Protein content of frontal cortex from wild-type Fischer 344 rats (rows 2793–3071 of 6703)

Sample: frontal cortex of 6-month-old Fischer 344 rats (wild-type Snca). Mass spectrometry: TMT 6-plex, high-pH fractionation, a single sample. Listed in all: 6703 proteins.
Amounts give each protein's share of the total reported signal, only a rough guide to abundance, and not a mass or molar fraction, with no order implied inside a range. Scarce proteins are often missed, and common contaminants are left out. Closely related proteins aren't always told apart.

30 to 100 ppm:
gene_name,protein_id,protein
Abcd2,Q9QY44,ATP-binding cassette sub-family D member 2
Abhd17b,Q6AY17,Alpha/beta hydrolase domain-containing protein 17B
Abhd6,Q5XI64,Monoacylglycerol lipase ABHD6
Acap3,A0A0G2K5N8,"Arf-GAP with coiled-coil, ANK repeat and PH domain-containing protein"
Acot11,F1LX28,Acyl-coenzyme A thioesterase 11
Acy3,Q5M876,N-acyl-aromatic-L-amino acid amidohydrolase (carboxylate-forming)
Adcy5,Q04400,Adenylate cyclase type 5
Adcy8,P40146,Adenylate cyclase type 8
Adgrb2,A0A0G2K6N2,Adhesion G protein-coupled receptor B2
Agt,P01015,Angiotensinogen
Akap8,Q63014,A-kinase anchor protein 8
Als2,P0C5Y8,Alsin
Amer2,A0A0G2JWK6,APC membrane recruitment protein 2
Anp32e,Q5XIE0,Acidic leucine-rich nuclear phosphoprotein 32 family member E
Api5,B1WC49,Apoptosis inhibitor 5
Arap2,A0A0G2K7I9,"Arf-GAP with Rho-GAP domain, ANK repeat and PH domain-containing protein 2"
Arfip2,Q6AY65,Arfaptin-2
Arih1,D3ZXL1,E3 ubiquitin-protein ligase ARIH1
Arl6ip5,Q9ES40,PRA1 family protein 3
Asl,P20673,Argininosuccinate lyase
Asphd2,Q5HZW3,Aspartate beta-hydroxylase domain-containing protein 2
Atg9a,Q5FWU3,Autophagy-related protein 9A
Atox1,Q9WUC4,Copper transport protein ATOX1
Atrn,Q99J86,Attractin
Atrnl1,F1M3T8,Attractin like 1
Atxn2,F1M049,Ataxin 2
Bles03,Q566Q8,UPF0696 protein C11orf68 homolog
Bltp2,F1LSX1,Ribosomal protein S6 kinase related
Brinp2,Q8K1M8,BMP/retinoic acid-inducible neural-specific protein 2
Brsk2,D3ZML2,Serine/threonine-protein kinase BRSK2
Bsdc1,D4A3M7,BSD domain containing 1
Bsg,P26453,Basigin
Bud31,O70454,Protein BUD31 homolog
Cab39l,Q5XIJ7,Calcium binding protein 39-like
Cbl,A0A0U1ZFN5,E3 ubiquitin-protein ligase CBL
Ccny,F1MA89,Cyclin Y
Ccsap,D3ZZM9,
Cd2ap,F1LRS8,CD2-associated protein
Cdk16,Q63686,Cyclin-dependent kinase 16
Cdk5rap3,Q9JLH7,CDK5 regulatory subunit-associated protein 3
Celsr2,Q9QYP2,Cadherin EGF LAG seven-pass G-type receptor 2
Ciao3,Q5BK18,Cytosolic iron-sulfur assembly component 3
Cnnm1,D4A1C0,Metal transporter
Coa7,D4AC65,Cytochrome c oxidase assembly factor 7
Cops6,D3ZI16,COP9 signalosome complex subunit 6
Coq9,Q68FT1,"Ubiquinone biosynthesis protein COQ9, mitochondrial"
Cplx3,D4ABY0,Complexin 3
Crp,P48199,C-reactive protein
Cryz,Q6AYT0,Quinone oxidoreductase
Cwc15,Q5BJP2,Spliceosome-associated protein CWC15 homolog
Dap3,Q5U2T0,Small ribosomal subunit protein mS29
Dapk3,O88764,Death-associated protein kinase 3
Dcaf7,B2RZ68,
Dctn5,G3V8C0,Dynactin subunit 5
Ddc,P14173,Aromatic-L-amino-acid decarboxylase
Ddhd2,D3ZJ91,DDHD domain containing 2
Dennd10,F1LNS2,DENN domain containing 10
Dennd4c,A0A0G2K089,DENN domain containing 4C
Depdc5,A0A0G2K6M8,"DEP domain containing 5, GATOR1 subcomplex subunit"
Deptor,F1M8Y4,DEP domain containing MTOR-interacting protein
Dgka,P51556,Diacylglycerol kinase alpha
Dguok,A0A0G2K478,Deoxyguanosine kinase
Dhodh,Q63707,"Dihydroorotate dehydrogenase (quinone), mitochondrial"
Dnajb12,Q5FVC4,"DnaJ (Hsp40) homolog, subfamily B, member 12"
Dnajb14,A0A0G2JTM9,DnaJ homolog subfamily B member 14
Dnajc16,Q5FVM7,DnaJ homolog subfamily C member 16
Doc2a,P70611,Double C2-like domain-containing protein alpha
Ears2,M0RAI4,"Nondiscriminating glutamyl-tRNA synthetase EARS2, mitochondrial"
Eci1,P23965,"Enoyl-CoA delta isomerase 1, mitochondrial"
Edil3,F1M6P8,EGF-like repeat and discoidin I-like domain-containing protein 3
Eif2b1,Q64270,Translation initiation factor eIF2B subunit alpha
Enpp5,P84039,Ectonucleotide pyrophosphatase/phosphodiesterase family member 5
Epb41,D3ZKF7,Protein 4.1
Erc1,Q811U3,ELKS/Rab6-interacting/CAST family member 1
Erlin1,B1WBY7,Erlin-1
Esyt2,D3ZJ32,Extended synaptotagmin-2
Fam171a2,D3ZT47,"Family with sequence similarity 171, member A2"
Fam3c,Q810F4,Protein FAM3C
Fam49a,B0BN65,
Fbxo3,D4ABP9,F-box only protein 3
Fhip2a,D4A3I5,FHF complex subunit HOOK interacting protein 2A
Fibp,Q6P775,Fibp protein
Fxr1,Q5XI81,RNA-binding protein FXR1
Garnl3,A0A0G2JX90,GTPase activating Rap/RanGAP domain-like 3
Gba2,Q5M868,Non-lysosomal glucosylceramidase
Gc,P04276,Vitamin D-binding protein
Gclm,P48508,Glutamate--cysteine ligase regulatory subunit
Gdpd5,G3V9L7,Glycerophosphodiester phosphodiesterase domain containing 5
Ghdc,D3ZX06,GH3 domain containing
Glmn,D3ZKQ3,"Glomulin, FKBP associated protein"
Gstt2,P30713,Glutathione S-transferase theta-2
H2afx,D3ZXP3,Histone H2A
Habp4,A1L1K8,Intracellular hyaluronan-binding protein 4
Hap1,P54256,Huntingtin-associated protein 1
Hdhd2,Q6AYR6,Haloacid dehalogenase-like hydrolase domain-containing protein 2
Hepacam,D3ZEI4,Hepatic and glial cell adhesion molecule
Hmgn2,P18437,Non-histone chromosomal protein HMG-17
Hrg,Q99PS8,Histidine-rich glycoprotein
Htra2,B0BNB9,"Serine protease HTRA2, mitochondrial"
Ica1,Q63054,Islet cell autoantigen 1
Ift140,F1LY69,Intraflagellar transport protein 140 homolog
Igf1r,P24062,Insulin-like growth factor 1 receptor
Igsf21,M0RAS4,Immunoglobulin superfamily member 21
Igsf3,A0A0G2K7L2,Immunoglobulin superfamily member 3
Igsf9b,D3ZB51,Protein turtle homolog B
Ilvbl,D4ACG2,2-hydroxyacyl-CoA lyase 2
Itch,Q5YB86,E3 ubiquitin-protein ligase
Itfg1,Q8R4E1,T-cell immunomodulatory protein
Itgam,Q9JI30,Integrin beta 2 alpha subunit
Jak2,Q62689,Tyrosine-protein kinase JAK2
Kcna4,P15385,Potassium voltage-gated channel subfamily A member 4
Kcnd2,Q63881,A-type voltage-gated potassium channel KCND2
Kcnh1,Q63472,Voltage-gated delayed rectifier potassium channel KCNH1
Kcnip4,Q99MG9,Kv channel-interacting protein 4
Kcnj10,P49655,ATP-sensitive inward rectifier potassium channel 10
Kcnq2,O88943,Potassium voltage-gated channel subfamily KQT member 2
Kctd21,D4ADH5,Potassium channel tetramerization domain containing 21
Kndc1,D4A8Q2,Kinase non-catalytic C-lobe domain-containing protein 1
Kpna6,Q56R15,Importin subunit alpha
Lamp1,P14562,Lysosome-associated membrane glycoprotein 1
Lbr,O08984,Delta(14)-sterol reductase LBR
Lcmt1,Q6P4Z6,Leucine carboxyl methyltransferase 1
Lipt1,D3Z7Z4,"Lipoyl amidotransferase LIPT1, mitochondrial"
Lman2,B0BNG3,Lman2 protein
LOC501282,M0R3V4,
Lpp,Q5XI07,Lipoma-preferred partner homolog
Lrrc59,Q5RJR8,Leucine-rich repeat-containing protein 59
Lss,P48450,Lanosterol synthase
Luzp1,Q9ESV1,Leucine zipper protein 1
Lysmd2,B2RZ41,"LysM, putative peptidoglycan-binding, domain containing 2"
Macrod1,Q8K4G6,ADP-ribose glycohydrolase MACROD1
Map1lc3a,Q6XVN8,Microtubule-associated protein 1 light chain 3 alpha
Matk,P41243,Megakaryocyte-associated tyrosine-protein kinase
Mavs,Q66HG9,Mitochondrial antiviral-signaling protein
Mbnl1,F1M9N4,Muscleblind-like splicing regulator 1
Mccc1,Q5I0C3,"Methylcrotonoyl-CoA carboxylase subunit alpha, mitochondrial"
Metap2,P38062,Methionine aminopeptidase 2
Mfge8,P70490,Lactadherin
Mipep,Q01992,Mitochondrial intermediate peptidase
Morf4l1,Q6AYU1,Mortality factor 4-like protein 1
Mrpl28,D3ZJY1,Large ribosomal subunit protein bL28m
Mrpl37,Q6AXT0,Large ribosomal subunit protein mL37
Mrpl9,Q641X9,Large ribosomal subunit protein bL9m
Mrps15,Q5XI37,Small ribosomal subunit protein uS15m
Mtx1,A0A0G2JU49,Metaxin-1
Mtx3,D3ZNK1,
Mvk,P17256,Mevalonate kinase
Myl6b,D3ZHA7,
Myo16,Q9ERC1,Unconventional myosin-XVI
Naa35,Q6DKG0,"N-alpha-acetyltransferase 35, NatC auxiliary subunit"
Nckipsd,D3ZWX4,NCK interacting protein with SH3 domain
Ncln,Q5XIA1,BOS complex subunit NCLN
Ncoa7,F1LWN1,Nuclear receptor coactivator 7
Ndufaf2,A0A0G2JZF6,NADH:ubiquinone oxidoreductase complex assembly factor 2
Ndufaf4,Q9NQR8,NADH dehydrogenase [ubiquinone] 1 alpha subcomplex assembly factor 4
Ndufb11,D4A7L4,"NADH dehydrogenase [ubiquinone] 1 beta subcomplex subunit 11, mitochondrial"
Ndufb7,D3ZLT1,NADH dehydrogenase [ubiquinone] 1 beta subcomplex subunit 7
Ndufc2,Q5PQZ9,NADH dehydrogenase [ubiquinone] 1 subunit C2
Nit1,Q7TQ94,Deaminated glutathione amidase
Nmral1,P86172,NmrA-like family domain-containing protein 1
Nop56,Q4KLK7,Nucleolar protein 56
Nsdhl,Q5PPL3,"Sterol-4-alpha-carboxylate 3-dehydrogenase, decarboxylating"
Nudcd1,B5DFD1,NudC domain-containing protein 1
Nudt4,Q99MY2,Diphosphoinositol polyphosphate phosphohydrolase 2
Nup205,D4A7R3,Nucleoporin 205
Nutf2,P61972,Nuclear transport factor 2
Olfm2,Q568Y7,Noelin-2
Paip1,D3ZZF8,Poly(A) binding protein interacting protein 1
Pam16,D3ZZV1,Presequence translocase associated motor 16
Pcdh7,Q68HB5,"Protocadherin 7, isoform CRA_b"
Pcnx3,D3ZSQ1,Pecanex-like protein
Pcsk1,P28840,Neuroendocrine convertase 1
Pdgfrb,Q05030,Platelet-derived growth factor receptor beta
Pdlim4,P36202,PDZ and LIM domain protein 4
Pex11b,Q4KM24,Peroxisomal biogenesis factor 11 beta
Pgam5,Q562B5,"Serine/threonine-protein phosphatase PGAM5, mitochondrial"
Pgghg,D3ZY02,Protein-glucosylgalactosylhydroxylysine glucosidase
Phka1,Q64649,"Phosphorylase b kinase regulatory subunit alpha, skeletal muscle isoform"
Phldb1,D3ZNS1,"Pleckstrin homology-like domain, family B, member 1"
Pi4kb,O08561,Phosphatidylinositol 4-kinase beta
Pigs,Q5XI31,GPI-anchor transamidase component PIGS
Pik3cb,Q9Z1L0,"Phosphatidylinositol 4,5-bisphosphate 3-kinase catalytic subunit beta isoform"
Pip5k1a,D3ZSI8,Phosphatidylinositol 4-phosphate 5-kinase type-1 alpha
Pisd,D3ZAW2,"Phosphatidylserine decarboxylase proenzyme, mitochondrial"
Pithd1,D4ABS5,
Pnma8b,D3ZQN3,PNMA family member 8B
Pnpo,O88794,Pyridoxine-5'-phosphate oxidase
Podxl,Q9WTQ2,Podocalyxin
Polr2a,D4A5A6,DNA-directed RNA polymerase
Pomgnt2,Q5NDF0,"Protein O-linked-mannose beta-1,4-N-acetylglucosaminyltransferase 2"
Ppp1r2,P50411,Protein phosphatase inhibitor 2
Ppp2r5a,D3ZDI7,Serine/threonine-protein phosphatase 2A 56 kDa regulatory subunit
Ppp2r5b,Q80W83,Serine/threonine-protein phosphatase 2A 56 kDa regulatory subunit beta isoform
Prdx4,Q9Z0V5,Peroxiredoxin-4
Prkag2,A0A140UHX4,Protein kinase AMP-activated non-catalytic subunit gamma 2
Prpf40a,D3ZJ92,Pre-mRNA-processing factor 40 homolog A
Prph,P21807,Peripherin
Psmf1,Q5XIU5,Proteasome inhibitor PI31 subunit
Ptdss2,B2GV22,Phosphatidylserine synthase 2
Ptgds,P22057,Prostaglandin-H2 D-isomerase
Ptp4a2,Q6P9X4,Protein tyrosine phosphatase type IVA 2
Ptpre,B2GV87,Receptor-type tyrosine-protein phosphatase epsilon
Ptprf,Q64604,Receptor-type tyrosine-protein phosphatase F
Pycr3,Q5PQJ6,Pyrroline-5-carboxylate reductase 3
Qki,Q91XU1,KH domain-containing RNA-binding protein QKI
Qng1,F7FM32,Queuosine 5'-phosphate N-glycosylase/hydrolase
Rab23,D3ZRM5,Ras-related protein Rab-23
Rab2b,Q3B7V5,
Rab34,Q5U1Y1,Ras-related protein Rab-34
Rab3gap1,P69735,Rab3 GTPase-activating protein catalytic subunit
Rab5a,M0RC99,Ras-related protein Rab-5A
Reln,P58751,Reelin
Reps2,A0A0G2K1L4,RALBP1 associated Eps domain containing 2
Retsat,Q8VHE9,"All-trans-retinol 13,14-reductase"
Rftn2,D3ZII1,Raftlin family member 2
Ric8b,Q80ZG0,Chaperone Ric-8B
Rilpl1,D3ZUQ0,RILP-like protein 1
Rin1,P97680,Ras and Rab interactor 1
Rmnd5a,D3ZWU9,
Rock1,Q63644,Rho-associated protein kinase 1
Rpl22l2,D3ZSF9,Ribosomal protein L22-like 2
Sardh,Q64380,"Sarcosine dehydrogenase, mitochondrial"
Sarnp,Q498U4,SAP domain-containing ribonucleoprotein
Scrib,D3ZWS0,Protein scribble homolog
Scyl2,D4A1Y0,SCY1-like protein 2
Sdcbp,Q9JI92,Syntenin-1
Sec24b,D3ZW15,"SEC24 homolog B, COPII coat complex component"
Sec63,D4A2Z6,Translocation protein SEC63 homolog
Sel1l,Q80Z70,Protein sel-1 homolog 1
Set,Q63945,Protein SET
Setd7,D4ADE5,Histone-lysine N-methyltransferase SETD7
Sirt5,Q68FX9,"NAD-dependent protein deacylase sirtuin-5, mitochondrial"
Slc20a2,Q63488,Sodium-dependent phosphate transporter 2
Slc25a13,F1LZW6,"Electrogenic aspartate/glutamate antiporter SLC25A13, mitochondrial"
Slc25a14,Q9JMH0,Brain mitochondrial carrier protein-1
Slc25a27,Q9EPH6,Mitochondrial uncoupling protein 4
Slc38a3,Q9JHZ9,Sodium-coupled neutral amino acid transporter 3
Smad4,O70437,Mothers against decapentaplegic homolog 4
Smarca5,B2RYQ9,Smarca5 protein
Snrpb/Snrpn,P17136,Small nuclear ribonucleoprotein-associated protein B
Sntb1,D3ZWC6,Beta-1-syntrophin
Spast,B2RYN7,Spastin
Srpk2,B1WBT4,non-specific serine/threonine protein kinase
Srr,Q76EQ0,Serine racemase
Srsf7,Q4KLJ1,"RCG61762, isoform CRA_a"
Stau2,Q68SB1,Double-stranded RNA-binding protein Staufen homolog 2
Stk39,O88506,STE20/SPS1-related proline-alanine-rich protein kinase
Stmn2,P21818,Stathmin-2
Ston2,D4AB66,Stonin-2
Stx6,Q63635,Syntaxin-6
Syn3,O70441,Synapsin-3
Syngr3,D4ABK1,Synaptogyrin 3
Sypl1,Q66H18,
Taok2,Q9JLS3,Serine/threonine-protein kinase TAO2
Tbce,Q5FVQ9,Tubulin-specific chaperone E
Tm9sf3,D3ZUD8,Transmembrane 9 superfamily member
Tmed2,Q63524,Transmembrane emp24 domain-containing protein 2
Tmem132b,A0A0G2K3D9,Transmembrane protein 132B
Tmem33,Q9Z142,Transmembrane protein 33
Tmod3,Q6AXW2,
Tpd52l2,Q6PCT3,Tumor protein D54
Trappc2l,B2RYU6,Trafficking protein particle complex subunit 2-like protein
Tspan7,B3STU1,Tetraspanin
Txndc12,Q498E0,Thioredoxin domain-containing protein 12
Txndc9,Q8K581,Thioredoxin domain-containing protein 9
U2af1l4,Q7TP17,Splicing factor U2AF 26 kDa subunit
Ube2d3,P61078,Ubiquitin-conjugating enzyme E2 D3
Ube3b,A0A0G2K0E7,Ubiquitin-protein ligase E3B
Ubqln2,D4AA63,Ubiquilin 2
Ulk1,D3ZMG0,Serine/threonine-protein kinase
Vbp1,M0R919,
Vldlr,P98166,Very low-density lipoprotein receptor
Vti1b,P58200,Vesicle transport through interaction with t-SNAREs homolog 1B
Wdr45,Q5U2Y0,WD repeat domain phosphoinositide-interacting protein 4
Wdr45b,Q2MCP5,WD repeat domain phosphoinositide-interacting protein 3
Wipf3,Q9Z0G8,WAS/WASL-interacting protein family member 3
Yars2,Q5I0L3,"Tyrosine--tRNA ligase, mitochondrial"
Yes1,F1LM93,Tyrosine-protein kinase Yes
Zyx,D4A7U1,Zyxin